VIT_04s0008g03010 (aspartate--tRNA ligase), Vitis vinifera

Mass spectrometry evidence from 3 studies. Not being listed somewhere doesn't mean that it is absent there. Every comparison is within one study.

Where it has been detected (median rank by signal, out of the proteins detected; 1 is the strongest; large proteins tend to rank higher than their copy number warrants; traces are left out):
berry mesocarp; #250 of 1400 (1 study)
young leaf (Vitis vinifera with Grapevine red blotch virus); #500 of 2400 (1 study)
berry skin (Vitis vinifera with Vitis labrusca); #290 of 820 (1 study)
berry skin (Vitis vinifera with Vitis berlandieri with Vitis riparia); #340 of 1000 (1 study)
young leaf; #550 of 2400 (1 study)
leaf petiole (Vitis vinifera with Grapevine red blotch virus); #740 of 4000 (1 study)
berry skin; #390 of 1000 (1 study)
leaf petiole; #850 of 3900 (1 study)
leaf (Vitis vinifera with Grapevine red blotch virus); #1000 of 3000 (1 study)
leaf; #1100 of 2900 (1 study)

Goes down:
berry mesocarp of Niagara Rosada grapevine | post-veraison vs pre-veraison | 1.7-fold (n=3)